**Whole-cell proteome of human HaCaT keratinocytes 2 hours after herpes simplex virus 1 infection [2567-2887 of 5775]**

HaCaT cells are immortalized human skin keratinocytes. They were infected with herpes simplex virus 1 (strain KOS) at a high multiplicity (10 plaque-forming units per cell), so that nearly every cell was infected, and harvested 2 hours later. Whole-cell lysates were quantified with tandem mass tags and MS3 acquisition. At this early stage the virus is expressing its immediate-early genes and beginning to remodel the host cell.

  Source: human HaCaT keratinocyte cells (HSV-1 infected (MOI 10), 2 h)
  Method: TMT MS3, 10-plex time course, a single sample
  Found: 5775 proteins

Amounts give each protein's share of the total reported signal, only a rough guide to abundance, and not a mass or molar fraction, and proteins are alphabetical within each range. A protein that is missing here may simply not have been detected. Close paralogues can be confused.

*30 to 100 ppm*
  ABCC4 ATP-binding cassette sub-family C member 4 [O15439]
  ABHD10 Palmitoyl-protein thioesterase ABHD10, mitochondrial [Q9NUJ1]
  ABLIM1 Actin-binding LIM protein 1 [O14639]
  ABR Active breakpoint cluster region-related protein [Q12979]
  ACACA Acetyl-CoA carboxylase 1 [Q13085]
  ACOT13 Acyl-coenzyme A thioesterase 13 [Q9NPJ3]
  ADPGK ADP-dependent glucokinase [Q9BRR6]
  AFG2B ATPase family gene 2 protein homolog B [Q9BVQ7]
  AGO2 Protein argonaute-2 [Q9UKV8]
  AHR Aryl hydrocarbon receptor [P35869]
  AKAP8L A-kinase anchor protein 8-like [Q9ULX6]
  ALDH1B1 Aldehyde dehydrogenase X, mitochondrial [P30837]
  ALDH3A1 Aldehyde dehydrogenase, dimeric NADP-preferring [P30838]
  ANKRD17 Ankyrin repeat domain-containing protein 17 [O75179]
  AP3M1 AP-3 complex subunit mu-1 [Q9Y2T2]
  APAF1 Apoptotic protease-activating factor 1 [O14727]
  APOOL MICOS complex subunit MIC27 [Q6UXV4]
  APTX Aprataxin [Q7Z2E3]
  ARAF Serine/threonine-protein kinase A-Raf [P10398]
  ARHGAP21 Rho GTPase-activating protein 21 [Q5T5U3]
  ARHGAP32 Rho GTPase-activating protein 32 [A7KAX9]
  ARHGEF16 Rho guanine nucleotide exchange factor 16 [Q5VV41]
  ARMC1 Armadillo repeat-containing protein 1 [Q9NVT9]
  ARMC6 Armadillo repeat-containing protein 6 [Q6NXE6]
  ATG16L1 Autophagy-related protein 16-1 [Q676U5]
  ATP5F1EP2 ATP synthase subunit epsilon-like protein, mitochondrial [Q5VTU8]
  ATP6V0D1 V-type proton ATPase subunit d 1 [P61421]
  ATP6V1B2 V-type proton ATPase subunit B, brain isoform [P21281]
  B4GALT4 Beta-1,4-galactosyltransferase 4 [O60513]
  BABAM1 BRISC and BRCA1-A complex member 1 [Q9NWV8]
  BANF1 Barrier-to-autointegration factor [O75531]
  BAZ2A Bromodomain adjacent to zinc finger domain protein 2A [Q9UIF9]
  BCL2L13 Bcl-2-like protein 13 [Q9BXK5]
  BLMH Bleomycin hydrolase [Q13867]
  BLVRA Biliverdin reductase A [P53004]
  BLVRB Flavin reductase (NADPH) [P30043]
  BNIP1 Vesicle transport protein SEC20 [Q12981]
  BRK1 Protein BRICK1 [Q8WUW1]
  BYSL Bystin [Q13895]
  C17orf75 Protein Njmu-R1 [Q9HAS0]
  C1orf52 UPF0690 protein C1orf52 [Q8N6N3]
  C2orf49 Ashwin [Q9BVC5]
  CARM1 Histone-arginine methyltransferase CARM1 [Q86X55]
  CCDC93 Coiled-coil domain-containing protein 93 [Q567U6]
  CCNB2 G2/mitotic-specific cyclin-B2 [O95067]
  CD2BP2 CD2 antigen cytoplasmic tail-binding protein 2 [O95400]
  CDC27 Cell division cycle protein 27 homolog [P30260]
  CDK1 Cyclin-dependent kinase 1 [P06493]
  CEP131 Centrosomal protein of 131 kDa [Q9UPN4]
  CETN2 Centrin-2 [P41208]
  CHAMP1 Chromosome alignment-maintaining phosphoprotein 1 [Q96JM3]
  CHMP2A Charged multivesicular body protein 2a [O43633]
  CHMP5 Charged multivesicular body protein 5 [Q9NZZ3]
  CLSPN Claspin [Q9HAW4]
  CNPY2 Protein canopy homolog 2 [Q9Y2B0]
  CNTN1 Contactin-1 [Q12860]
  COG1 Conserved oligomeric Golgi complex subunit 1 [Q8WTW3]
  COMMD3 COMM domain-containing protein 3 [Q9UBI1]
  COMT Catechol O-methyltransferase [P21964]
  COPZ1 Coatomer subunit zeta-1 [P61923]
  COX5A Cytochrome c oxidase subunit 5A, mitochondrial [P20674]
  CPSF3 Cleavage and polyadenylation specificity factor subunit 3 [Q9UKF6]
  CSNK2A1 Casein kinase II subunit alpha [P68400]
  CTBP2 C-terminal-binding protein 2 [P56545]
  CTH Cystathionine gamma-lyase [P32929]
  CTSB Cathepsin B [P07858]
  CWC15 Spliceosome-associated protein CWC15 homolog [Q9P013]
  CXADR Coxsackievirus and adenovirus receptor [P78310]
  DDT D-dopachrome decarboxylase [P30046]
  DDX49 Probable ATP-dependent RNA helicase DDX49 [Q9Y6V7]
  DFFA DNA fragmentation factor subunit alpha [O00273]
  DNAJC10 DnaJ homolog subfamily C member 10 [Q8IXB1]
  DNAJC5 DnaJ homolog subfamily C member 5 [Q9H3Z4]
  DNAJC9 DnaJ homolog subfamily C member 9 [Q8WXX5]
  DNTTIP1 Deoxynucleotidyltransferase terminal-interacting protein 1 [Q9H147]
  DUSP3 Dual specificity protein phosphatase 3 [P51452]
  DYSF Dysferlin [O75923]
  EAPP E2F-associated phosphoprotein [Q56P03]
  EEF1E1 Eukaryotic translation elongation factor 1 epsilon-1 [O43324]
  EP400 E1A-binding protein p400 [Q96L91]
  EPB41L3 Band 4.1-like protein 3 [Q9Y2J2]
  EXD2 Exonuclease 3'-5' domain-containing protein 2 [Q9NVH0]
  EXOC2 Exocyst complex component 2 [Q96KP1]
  EXOC6 Exocyst complex component 6 [Q8TAG9]
  EXOSC3 Exosome complex component RRP40 [Q9NQT5]
  FAM76A Protein FAM76A [Q8TAV0]
  FAM76B Protein FAM76B [Q5HYJ3]
  FAM91A1 Protein FAM91A1 [Q658Y4]
  FBLIM1 Filamin-binding LIM protein 1 [Q8WUP2]
  FBXO22 F-box only protein 22 [Q8NEZ5]
  FCHO2 F-BAR domain only protein 2 [Q0JRZ9]
  FKBP2 Peptidyl-prolyl cis-trans isomerase FKBP2 [P26885]
  FN3KRP Ketosamine-3-kinase [Q9HA64]
  FOXK1 Forkhead box protein K1 [P85037]
  FYCO1 FYVE and coiled-coil domain-containing protein 1 [Q9BQS8]
  GALK2 N-acetylgalactosamine kinase [Q01415]
  GAN Gigaxonin [Q9H2C0]
  GEMIN2 Gem-associated protein 2 [O14893]
  GEMIN4 Gem-associated protein 4 [P57678]
  GGPS1 Geranylgeranyl pyrophosphate synthase [O95749]
  GIT1 ARF GTPase-activating protein GIT1 [Q9Y2X7]
  GIT2 ARF GTPase-activating protein GIT2 [Q14161]
  GLYR1 Cytokine-like nuclear factor N-PAC [Q49A26]
  GMPPA Mannose-1-phosphate guanylyltransferase regulatory subunit alpha [Q96IJ6]
  GNAI3 Guanine nucleotide-binding protein G(i) subunit alpha-3 [P08754]
  GNB1 Guanine nucleotide-binding protein G(I)/G(S)/G(T) subunit beta-1 [P62873]
  GNB1L Guanine nucleotide-binding protein subunit beta-like protein 1 [Q9BYB4]
  GNG5 Guanine nucleotide-binding protein G(I)/G(S)/G(O) subunit gamma-5 [P63218]
  GNPNAT1 Glucosamine 6-phosphate N-acetyltransferase [Q96EK6]
  GNS N-acetylglucosamine-6-sulfatase [P15586]
  GOLM1 Golgi membrane protein 1 [Q8NBJ4]
  GSTK1 Glutathione S-transferase kappa 1 [Q9Y2Q3]
  GYS1 Glycogen [starch] synthase, muscle [P13807]
  HEXA Beta-hexosaminidase subunit alpha [P06865]
  HOMER3 Homer protein homolog 3 [Q9NSC5]
  IFI35 Interferon-induced 35 kDa protein [P80217]
  IFIT5 Interferon-induced protein with tetratricopeptide repeats 5 [Q13325]
  IFT27 Intraflagellar transport protein 27 homolog [Q9BW83]
  IGBP1 Immunoglobulin-binding protein 1 [P78318]
  IGSF3 Immunoglobulin superfamily member 3 [O75054]
  IKBIP Inhibitor of nuclear factor kappa-B kinase-interacting protein [Q70UQ0]
  IKBKG NF-kappa-B essential modulator [Q9Y6K9]
  INTS4 Integrator complex subunit 4 [Q96HW7]
  INTS9 Integrator complex subunit 9 [Q9NV88]
  ISCU Iron-sulfur cluster assembly enzyme ISCU [Q9H1K1]
  KIAA1671 Uncharacterized protein KIAA1671 [Q9BY89]
  KIFAP3 Kinesin-associated protein 3 [Q92845]
  KIN DNA/RNA-binding protein KIN17 [O60870]
  KMT2D Histone-lysine N-methyltransferase 2D [O14686]
  KRI1 Protein KRI1 homolog [Q8N9T8]
  L2HGDH L-2-hydroxyglutarate dehydrogenase, mitochondrial [Q9H9P8]
  LAMB1 Laminin subunit beta-1 [P07942]
  LIN7C Protein lin-7 homolog C [Q9NUP9]
  LLGL2 LLGL scribble cell polarity complex component 2 [Q6P1M3]
  LSM2 U6 snRNA-associated Sm-like protein LSm2 [Q9Y333]
  LZIC Protein LZIC [Q8WZA0]
  MACROD1 ADP-ribose glycohydrolase MACROD1 [Q9BQ69]
  MAK16 Protein MAK16 homolog [Q9BXY0]
  MAP4K4 Mitogen-activated protein kinase kinase kinase kinase 4 [O95819]
  MAPK14 Mitogen-activated protein kinase 14 [Q16539]
  MAPKAPK3 MAP kinase-activated protein kinase 3 [Q16644]
  MAVS Mitochondrial antiviral-signaling protein [Q7Z434]
  MDK Midkine [P21741]
  MECR Enoyl-[acyl-carrier-protein] reductase, mitochondrial [Q9BV79]
  MED15 Mediator of RNA polymerase II transcription subunit 15 [Q96RN5]
  MED23 Mediator of RNA polymerase II transcription subunit 23 [Q9ULK4]
  MED4 Mediator of RNA polymerase II transcription subunit 4 [Q9NPJ6]
  MED8 Mediator of RNA polymerase II transcription subunit 8 [Q96G25]
  METTL16 RNA N(6)-adenosine-methyltransferase METTL16 [Q86W50]
  MGMT Methylated-DNA--protein-cysteine methyltransferase [P16455]
  MIPEP Mitochondrial intermediate peptidase [Q99797]
  MNAT1 CDK-activating kinase assembly factor MAT1 [P51948]
  MOB4 MOB-like protein phocein [Q9Y3A3]
  MORF4L2 Mortality factor 4-like protein 2 [Q15014]
  MRM1 rRNA methyltransferase 1, mitochondrial [Q6IN84]
  MRM3 rRNA methyltransferase 3, mitochondrial [Q9HC36]
  MRPL15 Large ribosomal subunit protein uL15m [Q9P015]
  MRPL17 Large ribosomal subunit protein bL17m [Q9NRX2]
  MRPL2 Large ribosomal subunit protein uL2m [Q5T653]
  MRPL43 Large ribosomal subunit protein mL43 [Q8N983]
  MRPL49 Large ribosomal subunit protein mL49 [Q13405]
  MRPL53 Large ribosomal subunit protein mL53 [Q96EL3]
  MRPS15 Small ribosomal subunit protein uS15m [P82914]
  MRPS18A Large ribosomal subunit protein mL66 [Q9NVS2]
  MRPS2 Small ribosomal subunit protein uS2m [Q9Y399]
  MRPS26 Small ribosomal subunit protein mS26 [Q9BYN8]
  MSRA Mitochondrial peptide methionine sulfoxide reductase [Q9UJ68]
  NCAPD3 Condensin-2 complex subunit D3 [P42695]
  NCK1 SH2/SH3 adapter protein NCK1 [P16333]
  NCK2 Cytoplasmic protein NCK2 [O43639]
  NCLN BOS complex subunit NCLN [Q969V3]
  NDUFB10 NADH dehydrogenase [ubiquinone] 1 beta subcomplex subunit 10 [O96000]
  NDUFC2 NADH dehydrogenase [ubiquinone] 1 subunit C2 [O95298]
  NIPSNAP2 Protein NipSnap homolog 2 [O75323]
  NMI N-myc-interactor [Q13287]
  NOL7 U3 small nucleolar RNA-associated protein NOL7 [Q9UMY1]
  NOL9 Polynucleotide 5'-hydroxyl-kinase NOL9 [Q5SY16]
  NOSIP Nitric oxide synthase-interacting protein [Q9Y314]
  NR3C1 Glucocorticoid receptor [P04150]
  NSMCE2 E3 SUMO-protein ligase NSE2 [Q96MF7]
  NTMT1 N-terminal Xaa-Pro-Lys N-methyltransferase 1 [Q9BV86]
  NUDCD3 NudC domain-containing protein 3 [Q8IVD9]
  NUP54 Nucleoporin p54 [Q7Z3B4]
  NUP58 Nucleoporin p58/p45 [Q9BVL2]
  NUTF2 Nuclear transport factor 2 [P61970]
  OGFR Opioid growth factor receptor [Q9NZT2]
  ORC5 Origin recognition complex subunit 5 [O43913]
  PAWR PRKC apoptosis WT1 regulator protein [Q96IZ0]
  PAXBP1 PAX3- and PAX7-binding protein 1 [Q9Y5B6]
  PDP1 [Pyruvate dehydrogenase [acetyl-transferring]]-phosphatase 1, mitochondrial [Q9P0J1]
  PDPR Pyruvate dehydrogenase phosphatase regulatory subunit, mitochondrial [Q8NCN5]
  PEX1 Peroxisomal ATPase PEX1 [O43933]
  PEX14 Peroxisomal membrane protein PEX14 [O75381]
  PFDN4 Prefoldin subunit 4 [Q9NQP4]
  PGLS 6-phosphogluconolactonase [O95336]
  PHF2 Lysine-specific demethylase PHF2 [O75151]
  PHKB Phosphorylase b kinase regulatory subunit beta [Q93100]
  PHRF1 PHD and RING finger domain-containing protein 1 [Q9P1Y6]
  PI4K2A Phosphatidylinositol 4-kinase type 2-alpha [Q9BTU6]
  PLCG1 1-phosphatidylinositol 4,5-bisphosphate phosphodiesterase gamma-1 [P19174]
  PLEKHA7 Pleckstrin homology domain-containing family A member 7 [Q6IQ23]
  PLXNA1 Plexin-A1 [Q9UIW2]
  PMPCA Mitochondrial-processing peptidase subunit alpha [Q10713]
  POGZ Pogo transposable element with ZNF domain [Q7Z3K3]
  POLR2E DNA-directed RNA polymerases I, II, and III subunit RPABC1 [P19388]
  POLRMT DNA-directed RNA polymerase, mitochondrial [O00411]
  PPP1CB Serine/threonine-protein phosphatase PP1-beta catalytic subunit [P62140]
  PPP2R2A Serine/threonine-protein phosphatase 2A 55 kDa regulatory subunit B alpha isoform [P63151]
  PRCC Proline-rich protein PRCC [Q92733]
  PRKRA Interferon-inducible double-stranded RNA-dependent protein kinase activator A [O75569]
  PRXL2A Peroxiredoxin-like 2A [Q9BRX8]
  PSMG2 Proteasome assembly chaperone 2 [Q969U7]
  PTGR3 Prostaglandin reductase 3 [Q8N4Q0]
  PTPN12 Tyrosine-protein phosphatase non-receptor type 12 [Q05209]
  PTPN23 Tyrosine-protein phosphatase non-receptor type 23 [Q9H3S7]
  PTPRK Receptor-type tyrosine-protein phosphatase kappa [Q15262]
  PTRHD1 Putative peptidyl-tRNA hydrolase PTRHD1 [Q6GMV3]
  PYCR3 Pyrroline-5-carboxylate reductase 3 [Q53H96]
  Q6ZSR9 Uncharacterized protein FLJ45252
  QNG1 Queuosine 5'-phosphate N-glycosylase/hydrolase [Q5T6V5]
  QRICH1 Transcriptional regulator QRICH1 [Q2TAL8]
  QSOX2 Sulfhydryl oxidase 2 [Q6ZRP7]
  RAB1B Ras-related protein Rab-1B [Q9H0U4]
  RAB25 Ras-related protein Rab-25 [P57735]
  RAB38 Ras-related protein Rab-38 [P57729]
  RAB3D Ras-related protein Rab-3D [O95716]
  RABEP1 Rab GTPase-binding effector protein 1 [Q15276]
  RABGGTA Geranylgeranyl transferase type-2 subunit alpha [Q92696]
  RAD18 E3 ubiquitin-protein ligase RAD18 [Q9NS91]
  RALGAPA2 Ral GTPase-activating protein subunit alpha-2 [Q2PPJ7]
  RANBP3 Ran-binding protein 3 [Q9H6Z4]
  RAP1A Ras-related protein Rap-1A [P62834]
  RBM6 RNA-binding protein 6 [P78332]
  RCC1 Regulator of chromosome condensation [P18754]
  RELCH RAB11-binding protein RELCH [Q9P260]
  RINT1 RAD50-interacting protein 1 [Q6NUQ1]
  RIOX2 Ribosomal oxygenase 2 [Q8IUF8]
  RIPK1 Receptor-interacting serine/threonine-protein kinase 1 [Q13546]
  RND3 Rho-related GTP-binding protein RhoE [P61587]
  RPA3 Replication protein A 14 kDa subunit [P35244]
  RPF1 Ribosome production factor 1 [Q9H9Y2]
  RPL37 Large ribosomal subunit protein eL37 [P61927]
  RPL7L1 Ribosomal protein uL30-like [Q6DKI1]
  RPP38 Ribonuclease P protein subunit p38 [P78345]
  RPS19BP1 Active regulator of SIRT1 [Q86WX3]
  RRP8 Ribosomal RNA-processing protein 8 [O43159]
  RSU1 Ras suppressor protein 1 [Q15404]
  RUFY2 RUN and FYVE domain-containing protein 2 [Q8WXA3]
  SASS6 Spindle assembly abnormal protein 6 homolog [Q6UVJ0]
  SCAF4 SR-related and CTD-associated factor 4 [O95104]
  SEC11A Signal peptidase complex catalytic subunit SEC11A [P67812]
  SH3GLB2 Endophilin-B2 [Q9NR46]
  SLC25A10 Mitochondrial dicarboxylate carrier [Q9UBX3]
  SLC25A19 Mitochondrial thiamine pyrophosphate carrier [Q9HC21]
  SLC27A4 Long-chain fatty acid transport protein 4 [Q6P1M0]
  SLMAP Sarcolemmal membrane-associated protein [Q14BN4]
  SMAP1 Stromal membrane-associated protein 1 [Q8IYB5]
  SMC6 Structural maintenance of chromosomes protein 6 [Q96SB8]
  SMYD2 N-lysine methyltransferase SMYD2 [Q9NRG4]
  SNRPE Small nuclear ribonucleoprotein E [P62304]
  SPAG1 Sperm-associated antigen 1 [Q07617]
  SPRYD4 SPRY domain-containing protein 4 [Q8WW59]
  SQLE Squalene monooxygenase [Q14534]
  SRPK2 SRSF protein kinase 2 [P78362]
  SRSF7 Serine/arginine-rich splicing factor 7 [Q16629]
  STAM Signal transducing adapter molecule 1 [Q92783]
  STAM2 Signal transducing adapter molecule 2 [O75886]
  STAP2 Signal-transducing adaptor protein 2 [Q9UGK3]
  STAU2 Double-stranded RNA-binding protein Staufen homolog 2 [Q9NUL3]
  STEEP1 STING ER exit protein [Q9H5V9]
  STUB1 E3 ubiquitin-protein ligase CHIP [Q9UNE7]
  STX17 Syntaxin-17 [P56962]
  STX18 Syntaxin-18 [Q9P2W9]
  STX4 Syntaxin-4 [Q12846]
  SULF2 Extracellular sulfatase Sulf-2 [Q8IWU5]
  TANK TRAF family member-associated NF-kappa-B activator [Q92844]
  TAP2 Antigen peptide transporter 2 [Q03519]
  TARS2 Threonine--tRNA ligase, mitochondrial [Q9BW92]
  TBC1D23 TBC1 domain family member 23 [Q9NUY8]
  TBL2 Transducin beta-like protein 2 [Q9Y4P3]
  TCEAL4 Transcription elongation factor A protein-like 4 [Q96EI5]
  TCF20 Transcription factor 20 [Q9UGU0]
  TCF25 Ribosome quality control complex subunit TCF25 [Q9BQ70]
  TFIP11 Tuftelin-interacting protein 11 [Q9UBB9]
  TICAM2 TIR domain-containing adapter molecule 2 [Q86XR7]
  TIGAR Fructose-2,6-bisphosphatase TIGAR [Q9NQ88]
  TLK1 Serine/threonine-protein kinase tousled-like 1 [Q9UKI8]
  TMEM209 Transmembrane protein 209 [Q96SK2]
  TOMM20 Mitochondrial import receptor subunit TOM20 homolog [Q15388]
  TOR1A Torsin-1A [O14656]
  TPMT Thiopurine S-methyltransferase [P51580]
  TRIM32 E3 ubiquitin-protein ligase TRIM32 [Q13049]
  TRIM47 E3 ubiquitin-protein ligase TRIM47 [Q96LD4]
  TRIP4 Activating signal cointegrator 1 [Q15650]
  TRMT112 Multifunctional methyltransferase subunit TRM112-like protein [Q9UI30]
  TSG101 Tumor susceptibility gene 101 protein [Q99816]
  TTF1 Transcription termination factor 1 [Q15361]
  TUT1 Speckle targeted PIP5K1A-regulated poly(A) polymerase [Q9H6E5]
  TWF2 Twinfilin-2 [Q6IBS0]
  TXNRD1 Thioredoxin reductase 1, cytoplasmic [Q16881]
  UBE2D3 Ubiquitin-conjugating enzyme E2 D3 [P61077]
  UBE2T Ubiquitin-conjugating enzyme E2 T [Q9NPD8]
  UBE2Z Ubiquitin-conjugating enzyme E2 Z [Q9H832]
  UCK2 Uridine-cytidine kinase 2 [Q9BZX2]
  UPF2 Regulator of nonsense transcripts 2 [Q9HAU5]
  UQCRH Cytochrome b-c1 complex subunit 6, mitochondrial [P07919]
  URB2 Unhealthy ribosome biogenesis protein 2 homolog [Q14146]
  URGCP Up-regulator of cell proliferation [Q8TCY9]
  USP16 Ubiquitin carboxyl-terminal hydrolase 16 [Q9Y5T5]
  VBP1 Prefoldin subunit 3 [P61758]
  VCPIP1 Deubiquitinating protein VCPIP1 [Q96JH7]
  VPS16 Vacuolar protein sorting-associated protein 16 homolog [Q9H269]
  VPS36 Vacuolar protein-sorting-associated protein 36 [Q86VN1]
  VPS45 Vacuolar protein sorting-associated protein 45 [Q9NRW7]
  WASHC5 WASH complex subunit 5 [Q12768]
  WBP4 WW domain-binding protein 4 [O75554]
  WDR4 tRNA (guanine-N(7)-)-methyltransferase non-catalytic subunit WDR4 [P57081]
  WDR55 WD repeat-containing protein 55 [Q9H6Y2]
  YJU2 Splicing factor YJU2 [Q9BW85]
  ZNF277 Zinc finger protein 277 [Q9NRM2]
  ZNF330 Zinc finger protein 330 [Q9Y3S2]